## Proteins of domestic cat (Felis catus) brain tissue (rows 1–266 of 1333)

Brain tissue from a single domestic cat, obtained post-mortem, was homogenised in urea, digested with trypsin and analysed by data-dependent LC-MS/MS. The runs were collected to help build a reference map of the cat proteome, so they describe what brain tissue contains rather than compare conditions.

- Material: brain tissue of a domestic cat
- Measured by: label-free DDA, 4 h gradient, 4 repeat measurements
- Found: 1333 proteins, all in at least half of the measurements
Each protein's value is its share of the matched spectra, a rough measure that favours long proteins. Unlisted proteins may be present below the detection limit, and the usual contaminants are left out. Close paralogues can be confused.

- ENO1, phosphopyruvate hydratase: 3%
- TUBA1B, Tubulin alpha chain: 2.6%
- CKB, Creatine kinase B-type: 2.3%
- DPYSL2, Dihydropyrimidinase-related protein 2: 2.1%
- SPTAN1, Spectrin alpha, non-erythrocytic 1: 2%
- GFAP, Glial fibrillary acidic protein: 1.7%
- TUBB4A, Tubulin beta 4A class IVa: 1.5%
- ATP5F1A, ATP synthase subunit alpha: 1.5%
- GAPDH, Glyceraldehyde-3-phosphate dehydrogenase: 1.3%
- NEFM, Neurofilament medium polypeptide: 1.2%
- YWHAE, 14-3-3 domain-containing protein: 1.1%
- ENO2, phosphopyruvate hydratase: 1.1%
- ATP5F1B, ATP synthase subunit beta: 1%
- MAP2, Microtubule-associated protein: 0.93%
- SPTBN1, Spectrin beta chain: 0.87%
- PKM, Pyruvate kinase PKM: 0.85%
- A0ABI7YC12, 60 kDa heat shock protein, mitochondrial: 0.73%
- CLTC, Clathrin heavy chain: 0.71%
- HSPA8, Heat shock protein family A (Hsp70) member 8: 0.68%
- ALB, Albumin: 0.61%
- ACTB, Actin, cytoplasmic 1: 0.59%
- NEFL, Neurofilament light polypeptide: 0.58%
- MAP1B, Microtubule associated protein 1B: 0.58%
- VDAC2, Non-selective voltage-gated ion channel VDAC1: 0.57%
- A0ABI7Y3E9, Peptidyl-prolyl cis-trans isomerase: 0.54%
- STXBP1, Syntaxin binding protein 1: 0.53%
- ATP6V1A, V-type proton ATPase catalytic subunit A: 0.51%
- HSP90AA1, Heat shock protein 90 alpha family class A member 1: 0.46%
- DNM1, dynamin GTPase: 0.46%
- SYN1, Synapsin-1: 0.43%
- TUBA5, Tubulin alpha chain: 0.38%
- MDH2, Malate dehydrogenase, mitochondrial: 0.37%
- PGK1, Phosphoglycerate kinase: 0.35%
- ANK2, Ankyrin 2: 0.35%
- SH3GL2, BAR domain-containing protein: 0.33%
- GLUD1, Glutamate dehydrogenase 1, mitochondrial: 0.33%
- UCHL1, Ubiquitin carboxyl-terminal hydrolase: 0.32%
- PGAM1, Phosphoglycerate mutase: 0.32%
- VIM, Vimentin: 0.32%
- HBB, Hemoglobin subunit beta-A/B: 0.32%
- GNB1, G protein subunit beta 1: 0.31%
- CNTN1, Contactin-1: 0.31%
- TNR, Tenascin R: 0.31%
- HBA, Hemoglobin subunit alpha: 0.3%
- VCP, Transitional endoplasmic reticulum ATPase: 0.3%
- CRMP1, Amidohydrolase-related domain-containing protein: 0.3%
- MAP1A, Microtubule associated protein 1A: 0.29%
- NSF, Vesicle-fusing ATPase: 0.29%
- LOC101083636, Sodium/potassium-transporting ATPase subunit alpha: 0.29%
- LDHB, L-lactate dehydrogenase: 0.28%
- ATP5F1C, ATP synthase subunit gamma: 0.28%
- SYN2, Synapsin II: 0.28%
- NDUFS1, NADH-ubiquinone oxidoreductase 75 kDa subunit, mitochondrial: 0.27%
- ACO2, Aconitate hydratase, mitochondrial: 0.27%
- INA, IF rod domain-containing protein: 0.27%
- ACTN1, Actinin alpha 1: 0.26%
- MBP, Myelin basic protein: 0.26%
- ALDOA, Fructose-bisphosphate aldolase: 0.26%
- HK1, hexokinase: 0.26%
- EEF1A2, Elongation factor 1-alpha: 0.26%
- ALDOC, Fructose-bisphosphate aldolase: 0.26%
- HSPA5, 78 kDa glucose-regulated protein: 0.25%
- NFYB, EF-hand domain-containing protein: 0.25%
- GDI2, Rab GDP dissociation inhibitor: 0.25%
- GLUL, Glutamine synthetase: 0.25%
- MDH1, Malate dehydrogenase, cytoplasmic: 0.24%
- AP2B1, AP complex subunit beta: 0.24%
- PRDX6, Peroxiredoxin-6: 0.24%
- GNAO1, Guanine nucleotide-binding protein G(o) subunit alpha: 0.23%
- TUBB, Tubulin beta chain: 0.23%
- PLCB1, 1-phosphatidylinositol 4,5-bisphosphate phosphodiesterase: 0.23%
- DPYSL3, Amidohydrolase-related domain-containing protein: 0.23%
- TKT, Transketolase: 0.23%
- PEBP1, Phosphatidylethanolamine-binding protein 1: 0.23%
- CCT2, T-complex protein 1 subunit beta: 0.23%
- YWHAG, 14-3-3 domain-containing protein: 0.23%
- PDHB, Pyruvate dehydrogenase E1 component subunit beta: 0.22%
- ARF3, ADP ribosylation factor 1: 0.22%
- A0ABI7X9J1, Enoyl-CoA hydratase, mitochondrial: 0.22%
- PPP2R1A, Protein phosphatase 2 scaffold subunit Aalpha: 0.22%
- APOA1, Apolipoprotein A-I: 0.21%
- ANXA6, Annexin: 0.21%
- CS, Citrate synthase: 0.21%
- GOT2, Aspartate aminotransferase: 0.2%
- TPPP, Tubulin polymerization promoting protein: 0.2%
- ALDH2, Aldehyde dehydrogenase domain-containing protein: 0.2%
- PRKAR2B, Cyclic nucleotide-binding domain-containing protein: 0.19%
- NAPB, NSF attachment protein beta: 0.19%
- FSCN1, Fascin: 0.19%
- BIN1, Bridging integrator 1: 0.19%
- DLD, Dihydrolipoyl dehydrogenase: 0.19%
- SEPTIN5, Septin: 0.19%
- GDA, Guanine deaminase: 0.19%
- PC, pyruvate carboxylase: 0.19%
- NCAM1, Neural cell adhesion molecule 1: 0.19%
- SYT1, Synaptotagmin: 0.19%
- CAMK2B, calcium/calmodulin-dependent protein kinase: 0.18%
- CAMK2A, calcium/calmodulin-dependent protein kinase: 0.18%
- CALR, Calreticulin: 0.18%
- CCT6A, Chaperonin containing TCP1 subunit 6A: 0.18%
- GOT1, Aspartate aminotransferase: 0.18%
- UQCRC2, Ubiquinol-cytochrome c reductase core protein 2: 0.18%
- CKMT1B, Creatine kinase U-type, mitochondrial: 0.18%
- NDUFS3, NADH dehydrogenase [ubiquinone] iron-sulfur protein 3, mitochondrial: 0.18%
- AMPH, Amphiphysin: 0.18%
- A0ABI7YRC6, Peroxiredoxin-5: 0.18%
- IDH3A, Isocitrate dehydrogenase: 0.17%
- NEFH, IF rod domain-containing protein: 0.17%
- HSPA9, Stress-70 protein, mitochondrial: 0.17%
- MYH10, Myosin heavy chain 10: 0.17%
- BHMT, Betaine--homocysteine S-methyltransferase 1: 0.17%
- AP2A1, AP-2 complex subunit alpha: 0.17%
- VSNL1, Visinin-like protein 1: 0.17%
- GPI, Glucose-6-phosphate isomerase: 0.17%
- ATP5PD, ATP synthase subunit d, mitochondrial: 0.17%
- HNRNPA2B1, Heterogeneous nuclear ribonucleoproteins A2/B1: 0.17%
- ACOT7, HotDog ACOT-type domain-containing protein: 0.17%
- GLNA1, Globin A1: 0.17%
- TUFM, Elongation factor Tu: 0.17%
- HADHA, enoyl-CoA hydratase: 0.16%
- TRIM2, Tripartite motif-containing protein 2: 0.16%
- TPM1, Tropomyosin 1: 0.16%
- CCT3, T-complex protein 1 subunit gamma: 0.16%
- PDXK, Pyridoxal kinase: 0.16%
- NPEPPS, Aminopeptidase: 0.16%
- ME3, Malic enzyme: 0.16%
- SNCA, Alpha-synuclein: 0.15%
- ATP5PO, ATP synthase peripheral stalk subunit OSCP, mitochondrial: 0.15%
- PPP3CA, Serine/threonine-protein phosphatase: 0.15%
- RAB3A, Ras-related protein Rab-3: 0.15%
- DCTN2, Dynactin subunit 2: 0.15%
- CRYM, Ketimine reductase mu-crystallin: 0.15%
- CAP1, Adenylyl cyclase-associated protein: 0.15%
- EPB41L3, FERM domain-containing protein: 0.15%
- NCAN, Neurocan: 0.15%
- NFASC, Neurofascin: 0.14%
- PARK7, DJ-1/PfpI domain-containing protein: 0.14%
- PRDX2, Peroxiredoxin-2: 0.14%
- TUBA4A, Tubulin alpha chain: 0.14%
- HYOU1, Hypoxia up-regulated protein 1: 0.14%
- DLST, Dihydrolipoyllysine-residue succinyltransferase component of 2-oxoglutarate dehydrogenase complex, mitochondrial: 0.14%
- TUBB2B, Tubulin beta chain: 0.14%
- TCP1, T-complex protein 1 subunit alpha: 0.14%
- OPA1, Dynamin-like GTPase OPA1, mitochondrial: 0.14%
- HSP90AB1, Histidine kinase/HSP90-like ATPase domain-containing protein: 0.14%
- PDIA3, Protein disulfide-isomerase: 0.14%
- SNAP91, ENTH domain-containing protein: 0.13%
- ATP6V1E1, ATPase H+ transporting V1 subunit E1: 0.13%
- IMMT, MICOS complex subunit MIC60: 0.13%
- ACTBL2, Actin beta like 2: 0.13%
- GLS, glutaminase: 0.13%
- A0ABI7YC17, 10 kDa heat shock protein, mitochondrial: 0.13%
- SEPTIN2, Septin: 0.13%
- DDAH1, Dimethylargininase: 0.13%
- AARS1, Alanine--tRNA ligase: 0.13%
- PHB, Prohibitin: 0.13%
- DPYSL4, Dihydropyrimidinase like 4: 0.13%
- A0ABI7Y3G3, Dynamin-1-like protein: 0.13%
- TUBB6, Tubulin beta chain: 0.13%
- CCT8, T-complex protein 1 subunit theta: 0.13%
- SEPTIN7, Septin: 0.13%
- IDH3B, Isocitrate dehydrogenase: 0.12%
- YWHAH, 14-3-3 domain-containing protein: 0.12%
- TF, Serotransferrin: 0.12%
- NRCAM, Neuronal cell adhesion molecule: 0.12%
- PFN1, Profilin: 0.12%
- VCAN, Versican core protein: 0.12%
- WARS1, Tryptophan--tRNA ligase, cytoplasmic: 0.12%
- HNRNPK, Heterogeneous nuclear ribonucleoprotein K: 0.12%
- PAK1, non-specific serine/threonine protein kinase: 0.12%
- MAP6, Microtubule associated protein 6: 0.12%
- TLN2, Talin 2: 0.12%
- OGDH, 2-oxoglutarate dehydrogenase complex component E1: 0.12%
- HSDL2, Hydroxysteroid dehydrogenase-like protein 2: 0.12%
- TUBB4B, Tubulin beta chain: 0.12%
- PFKM, ATP-dependent 6-phosphofructokinase: 0.12%
- CCT5, T-complex protein 1 subunit epsilon: 0.12%
- L1CAM, L1 cell adhesion molecule: 0.12%
- HSP90B1, Histidine kinase/HSP90-like ATPase domain-containing protein: 0.12%
- ACTR1A, Actin related protein 1A: 0.12%
- UBA1, Ubiquitin-like modifier-activating enzyme 1: 0.12%
- A0ABI7W5T3, Cathepsin D: 0.12%
- ABAT, 4-aminobutyrate aminotransferase, mitochondrial: 0.12%
- HNRNPA1, RRM domain-containing protein: 0.12%
- NDUFA10, NADH dehydrogenase [ubiquinone] 1 alpha subcomplex subunit 10, mitochondrial: 0.12%
- ALDH5A1, Succinate-semialdehyde dehydrogenase: 0.11%
- LDHA, L-lactate dehydrogenase: 0.11%
- PPA1, inorganic diphosphatase: 0.11%
- RTN4, Reticulon: 0.11%
- DLAT, Acetyltransferase component of pyruvate dehydrogenase complex: 0.11%
- PHB2, Prohibitin: 0.11%
- GPD2, Glycerol-3-phosphate dehydrogenase, mitochondrial: 0.11%
- GLO1, Lactoylglutathione lyase: 0.11%
- NIPSNAP1, NIPSNAP domain-containing protein: 0.11%
- CAP2, Adenylyl cyclase-associated protein: 0.11%
- LMNA, Lamin A/C: 0.11%
- TAGLN3, Transgelin: 0.11%
- PACSIN1, F-BAR domain-containing protein: 0.11%
- MAPT, Microtubule-associated protein: 0.11%
- FH, Fumarate hydratase, mitochondrial: 0.11%
- PCMT1, Protein-L-isoaspartate(D-aspartate) O-methyltransferase: 0.11%
- HSD17B10, Ketoreductase domain-containing protein: 0.11%
- SNAP25, Multifunctional fusion protein: 0.11%
- HSPA4L, Heat shock protein family A (Hsp70) member 4 like: 0.11%
- AK1, Adenylate kinase isoenzyme 1: 0.11%
- HSPA4, Heat shock 70 kDa protein 4: 0.11%
- DYNC1H1, AAA+ ATPase domain-containing protein: 0.11%
- IVD, Isovaleryl-CoA dehydrogenase, mitochondrial: 0.11%
- HPCAL4, Hippocalcin-like protein 4: 0.11%
- YWHAZ, 14-3-3 domain-containing protein: 0.11%
- CCT7, T-complex protein 1 subunit eta: 0.1%
- DCTN1, Dynactin subunit 1: 0.1%
- CADPS, Calcium dependent secretion activator: 0.1%
- PDHA1, Pyruvate dehydrogenase E1 component subunit alpha: 0.1%
- TOM1L2, Target of myb1 like 2 membrane trafficking protein: 0.1%
- CRYAB, Alpha-crystallin B chain: 0.1%
- LOC105260573, Heat shock protein family A (Hsp70) member 1B: 0.1%
- NCL, Nucleolin: 0.1%
- A0ABI7VV31, ATP synthase F(0) complex subunit e, mitochondrial: 0.1%
- PRKCB, Protein kinase C: 0.099%
- A0ABI7Y9I6, glycine--tRNA ligase: 0.098%
- PRKAR2A, cAMP-dependent protein kinase type II-alpha regulatory subunit: 0.098%
- NDUFV1, NADH dehydrogenase [ubiquinone] flavoprotein 1, mitochondrial: 0.097%
- DDX3X, RNA helicase: 0.097%
- TOM1, Target of myb1 membrane trafficking protein: 0.096%
- A0ABI8AG45, peptidylprolyl isomerase: 0.096%
- RACK1, Small ribosomal subunit protein RACK1: 0.095%
- PAFAH1B1, Platelet-activating factor acetylhydrolase IB subunit beta: 0.095%
- ADD1, Class II aldolase/adducin N-terminal domain-containing protein: 0.095%
- IGSF8, Ig-like domain-containing protein: 0.095%
- PPID, Peptidyl-prolyl cis-trans isomerase D: 0.095%
- CNDP2, Cytosolic non-specific dipeptidase: 0.095%
- RPSA, Small ribosomal subunit protein uS2: 0.093%
- YWHAB, 14-3-3 protein theta: 0.093%
- PPP2CA, Serine/threonine-protein phosphatase: 0.093%
- NAPA, NSF attachment protein alpha: 0.091%
- GSTP1, glutathione transferase: 0.091%
- MATR3, Matrin 3: 0.091%
- LMNB2, Lamin B2: 0.09%
- OXR1, Oxidation resistance protein 1: 0.09%
- GNB2, G protein subunit beta 2: 0.09%
- DSTN, ADF-H domain-containing protein: 0.089%
- KIF5C, Kinesin-like protein: 0.089%
- SGIP1, SH3-containing GRB2-like protein 3-interacting protein 1: 0.088%
- BAIAP2, BAR/IMD domain-containing adapter protein 2: 0.088%
- AP2M1, AP-2 complex subunit mu: 0.088%
- ACTN2, Actinin alpha 2: 0.088%
- NPTN, Ig-like domain-containing protein: 0.087%
- CA2, Carbonic anhydrase: 0.087%
- ATIC, Bifunctional purine biosynthesis protein ATIC: 0.086%
- SNCB, Beta-synuclein: 0.086%
- NDRG2, NDRG family member 2: 0.085%
- SUCLG1, Succinate--CoA ligase: 0.085%
- SCG2, Secretogranin-2: 0.085%
- IDH2, Isocitrate dehydrogenase: 0.084%
- ETFA, Electron transfer flavoprotein subunit alpha, mitochondrial: 0.084%
- EIF4A2, RNA helicase: 0.083%
- A0ABI8APU2, Stathmin: 0.083%
- NME2, Nucleoside diphosphate kinase: 0.082%
- SYNPO, Synaptopodin: 0.082%
- BSN, Zinc finger piccolo-type domain-containing protein: 0.081%
- ACAT1, Acetyl-CoA acetyltransferase, mitochondrial: 0.081%
- NANS, Tropomodulin 2: 0.081%
- A0ABI7XLL5, Discs large MAGUK scaffold protein 4: 0.081%
- NCDN, Neurochondrin: 0.08%
- MAP2K1, Dual specificity mitogen-activated protein kinase kinase 1: 0.08%

Neuron-specific proteins such as neurofilaments (NEFM, NEFL), neuron-specific enolase (ENO2), MAP2, synapsin-1 and syntaxin-binding protein 1 rank high, along with the astrocyte marker GFAP and brain-type creatine kinase. Albumin and haemoglobin chains come from blood retained in the tissue. Values are each protein's share of the identified spectra, not absolute amounts. All material comes from one animal and the replicates are repeat runs of it, so the list does not capture variation between cats or brain regions.